## Tryptophan limitation versus tryptophan supplementation in hydroxyurea-treated Saccharomyces cerevisiae ymr1∆ inp53∆ mutants

Yeast double mutants lacking the phosphoinositide phosphatases Ymr1 and Inp53 were arrested in G1. They were then released into hydroxyurea in YPD medium either without added tryptophan, where aromatic amino acids are imbalanced, or with added tryptophan. Loss of these phosphatases disturbs membrane trafficking and can limit amino acid uptake through plasma membrane permeases. Hydroxyurea blocks ribonucleotide reductase and causes replication stress.

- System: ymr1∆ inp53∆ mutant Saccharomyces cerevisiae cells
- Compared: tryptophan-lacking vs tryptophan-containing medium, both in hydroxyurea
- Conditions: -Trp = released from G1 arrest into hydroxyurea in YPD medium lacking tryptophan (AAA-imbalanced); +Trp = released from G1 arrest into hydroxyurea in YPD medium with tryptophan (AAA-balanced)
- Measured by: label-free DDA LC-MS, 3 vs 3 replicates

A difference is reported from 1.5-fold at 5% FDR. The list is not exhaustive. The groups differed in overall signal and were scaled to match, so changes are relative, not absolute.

Of 3251 proteins tested, 55 were higher and 31 lower in “-Trp” than in “+Trp”.

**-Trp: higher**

| gene | name | factor | consistent replicates |
| --- | --- | --- | --- |
| YGL117W | Uncharacterized protein YGL117W | 17× | 3/3 |
| SNZ1 | Pyridoxal 5'-phosphate synthase subunit SNZ1 | 14× | 3/3 |
| TMT1 | Trans-aconitate 3-methyltransferase | 12× | 3/3 |
| GCV1 | Aminomethyltransferase, mitochondrial | 12× | 3/3 |
| TMA10 | Translation machinery-associated protein 10 | 9.4× | 3/3 |
| YNR068C | Uncharacterized protein YNR068C | 7.4× | 3/3 |
| ARG8 | Acetylornithine aminotransferase, mitochondrial | 7.3× | 3/3 |
| NAS2 | Probable 26S proteasome regulatory subunit p27 | 6.3× | 3/3 |
| SRY1 | L-threo-3-hydroxyaspartate ammonia-lyase | 6.3× | 3/3 |
| HIS5 | Histidinol-phosphate aminotransferase | 4.7× | 3/3 |
| ARG5,6 | Protein ARG5,6, mitochondrial | 4.5× | 3/3 |
| ARG3 | Ornithine carbamoyltransferase | 4.3× | 3/3 |
| HMX1 | Heme-binding protein HMX1 | 4.2× | 3/3 |
| ABF1 | ARS-binding factor 1 | 4.1× | 3/3 |
| ARG1 | Argininosuccinate synthase | 3.9× | 3/3 |
| TNA1 | High-affinity nicotinic acid transporter | 3.6× | 3/3 |
| YHI9 | Uncharacterized isomerase YHI9 | 3.6× | 3/3 |
| RTK1 | Probable serine/threonine-protein kinase RTK1 | 3.5× | 3/3 |
| GCV2 | Glycine dehydrogenase (decarboxylating), mitochondrial | 3.4× | 3/3 |
| PIS1 | CDP-diacylglycerol--inositol 3-phosphatidyltransferase | 3.3× | 3/3 |
| ZTA1 | Probable quinone oxidoreductase | 3× | 3/3 |
| HIS4 | Histidine biosynthesis trifunctional protein | 3× | 3/3 |
| PIK1 | Phosphatidylinositol 4-kinase PIK1 | 2.8× | 3/3 |
| ADE17 | Bifunctional purine biosynthesis protein ADE17 | 2.8× | 3/3 |
| ARG7 | Arginine biosynthesis bifunctional protein ArgJ, mitochondrial | 2.8× | 3/3 |
| PRP3 | U4/U6 small nuclear ribonucleoprotein PRP3 | 2.8× | 3/3 |
| SBH1 | Protein transport protein SBH1 | 2.7× | 3/3 |
| RIB5 | Riboflavin synthase | 2.7× | 3/3 |
| STR2 | Cystathionine gamma-synthase | 2.6× | 3/3 |
| SDT1 | Suppressor of disruption of TFIIS | 2.5× | 3/3 |
| RIB1 | GTP cyclohydrolase-2 | 2.3× | 3/3 |
| ADH5 | Alcohol dehydrogenase 5 | 2.3× | 3/3 |
| YMC2 | Carrier protein YMC2, mitochondrial | 2.2× | 3/3 |
| GGC1 | Mitochondrial GTP/GDP carrier protein 1 | 2.1× | 3/3 |
| MTD1 | Methylenetetrahydrofolate dehydrogenase [NAD(+)] | 2.1× | 3/3 |
| ARO3 | Phospho-2-dehydro-3-deoxyheptonate aldolase, phenylalanine-inhibited | 2× | 3/3 |
| LYS2 | L-2-aminoadipate reductase | 1.8× | 3/3 |
| LYS21 | Homocitrate synthase, mitochondrial | 1.8× | 3/3 |
| LYS1 | Saccharopine dehydrogenase [NAD(+), L-lysine-forming] | 1.8× | 3/3 |
| LEU4 | 2-isopropylmalate synthase | 1.7× | 3/3 |
| HOM2 | Aspartate-semialdehyde dehydrogenase | 1.7× | 3/3 |
| HIS7 | Imidazole glycerol phosphate synthase hisHF | 1.7× | 3/3 |
| ARG4 | Argininosuccinate lyase | 1.7× | 3/3 |
| ADE12 | Adenylosuccinate synthetase | 1.7× | 3/3 |
| NDE1 | External NADH-ubiquinone oxidoreductase 1, mitochondrial | 1.6× | 3/3 |
| HSP78 | Heat shock protein 78, mitochondrial | 1.6× | 3/3 |
| YRA1 | RNA annealing protein YRA1 | 1.6× | 3/3 |
| LYS20 | Homocitrate synthase, cytosolic isozyme | 1.6× | 3/3 |
| SST2 | Protein SST2 | 1.6× | 3/3 |
| ADE1 | Phosphoribosylaminoimidazole-succinocarboxamide synthase | 1.6× | 3/3 |
| BAR1 | Barrierpepsin | 1.5× | 3/3 |
| HTB2 | Histone H2B.2 | 1.5× | 3/3 |
| TRP3 | Multifunctional tryptophan biosynthesis protein | 1.5× | 3/3 |
| ADE3 | C-1-tetrahydrofolate synthase, cytoplasmic | 1.5× | 3/3 |
| YIP3 | Prenylated Rab acceptor 1 | 1.5× | 3/3 |

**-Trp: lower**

| gene name | name | factor | consistent replicates |
| --- | --- | --- | --- |
| MYO1 | Myosin-1 | 9.3× | 3/3 |
| CPR2 | Peptidyl-prolyl cis-trans isomerase B | 6.9× | 3/3 |
| TY2B-OR1 | Transposon Ty2-OR1 Gag-Pol polyprotein | 3.7× | 3/3 |
| KSP1 | Serine/threonine-protein kinase KSP1 | 3.5× | 3/3 |
| SNU23 | 23 kDa U4/U6.U5 small nuclear ribonucleoprotein component | 3.3× | 3/3 |
| HUG1 | MEC1-mediated checkpoint protein HUG1 | 2.7× | 3/3 |
| MVP1 | Sorting nexin MVP1 | 2.7× | 3/3 |
| PGM2 | Phosphoglucomutase 2 | 2.4× | 3/3 |
| TY1A-MR1 | Transposon Ty1-MR1 Gag polyprotein | 2.4× | 3/3 |
| POL1 | DNA polymerase alpha catalytic subunit A | 2.4× | 3/3 |
| MDN1 | Midasin | 2.3× | 3/3 |
| HXT3 | Low-affinity glucose transporter HXT3 | 2× | 3/3 |
| SXM1 | Importin beta SMX1 | 1.9× | 3/3 |
| OLE1 | Acyl-CoA desaturase 1 | 1.9× | 3/3 |
| TPS3 | Trehalose synthase complex regulatory subunit TPS3 | 1.9× | 3/3 |
| PRD1 | Saccharolysin | 1.9× | 3/3 |
| YNL134C | Uncharacterized protein YNL134C | 1.8× | 3/3 |
| YDL124W | NADPH-dependent alpha-keto amide reductase | 1.8× | 3/3 |
| GSH1 | Glutamate--cysteine ligase | 1.7× | 3/3 |
| SSA1 | Heat shock protein SSA1 | 1.7× | 3/3 |
| HXK1 | Hexokinase-1 | 1.7× | 3/3 |
| APE1 | Vacuolar aminopeptidase 1 | 1.7× | 3/3 |
| TPS1 | Alpha,alpha-trehalose-phosphate synthase [UDP-forming] 56 kDa subunit | 1.7× | 3/3 |
| CBF5 | H/ACA ribonucleoprotein complex subunit CBF5 | 1.7× | 3/3 |
| TDH1 | Glyceraldehyde-3-phosphate dehydrogenase 1 | 1.6× | 3/3 |
| RPO21 | DNA-directed RNA polymerase II subunit RPB1 | 1.6× | 3/3 |
| TY2B-GR1 | Transposon Ty2-GR1 Gag-Pol polyprotein | 1.6× | 3/3 |
| PHO84 | Inorganic phosphate transporter PHO84 | 1.6× | 3/3 |
| RNR2 | Ribonucleoside-diphosphate reductase small chain 1 | 1.5× | 3/3 |
| TUB2 | Tubulin beta chain | 1.5× | 3/3 |
| OYE2 | NADPH dehydrogenase 2 | 1.5× | 3/3 |

Proteins that rise without added tryptophan are dominated by amino acid biosynthesis enzymes: arginine (ARG1, ARG3, ARG5,6, ARG7, ARG8), histidine (HIS4, HIS5), tryptophan (TRP3) and the glycine cleavage system (GCV1, GCV2). This is the classic Gcn4-driven general amino acid control response to starvation. Among the proteins that fall are the replication-stress markers HUG1 and RNR2, which points to a weaker checkpoint response to hydroxyurea under tryptophan limitation.